# PHO5 (Repressible acid phosphatase) in Saccharomyces cerevisiae [P00635]

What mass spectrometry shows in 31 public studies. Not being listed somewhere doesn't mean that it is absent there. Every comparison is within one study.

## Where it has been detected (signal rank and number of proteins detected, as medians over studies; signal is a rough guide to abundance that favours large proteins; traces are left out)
cultured cells  rank 1200 of 3300 (28 studies, middle half 840 to 1900)

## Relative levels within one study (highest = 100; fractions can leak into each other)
fractions of cultured cells: 100 kDa filter retentate 100, 50 kDa filter retentate 42

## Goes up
rpn4 deletion vs wild type, both untreated — wild-type Saccharomyces cerevisiae cells grown in SCD medium — quantified only in rpn4 untreated (n=4)
desiccated and rehydrated soluble fraction vs total lysate — clarified lysate of Saccharomyces cerevisiae BY4742 cells from log-phase culture — 2.1x (n=3)

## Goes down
two-compartment scale-down system with glucose gradients vs single well-mixed chemostat — glucose-limited chemostat cultures of Saccharomyces cerevisiae CEN.PK113-7D — 2.2x (n=18)
ups1Δ vs wild type — Saccharomyces cerevisiae cells grown in synthetic complete glucose medium — 1.6x (n=4)
PAN3 deletion vs wild type — Saccharomyces cerevisiae cells — 1.6x (n=4)
UPF3 deletion vs wild type — Saccharomyces cerevisiae cells — 1.8x (n=4)
rrp6 deletion vs wild type, both naive — Saccharomyces cerevisiae BY4741 rrp6 deletion cells vs Saccharomyces cerevisiae BY4741 wild-type cells — 4.8x (n=4)
ubc4 deletion vs wild type — exponentially growing Saccharomyces cerevisiae W303 cells in YEPD medium at 25 °C — 3.5x (n=3)
pho81 deletion vs wild type, both under phosphate starvation — Saccharomyces cerevisiae W303-derived yeast cells — 1800x (n=3)
atg13 pho81 double deletion vs wild type, both under phosphate starvation — Saccharomyces cerevisiae W303-derived yeast cells — 1700x (n=3)
atg13 pho81 double deletion vs wild type, both under nitrogen starvation — Saccharomyces cerevisiae W303-derived yeast cells — 5.6x (n=3)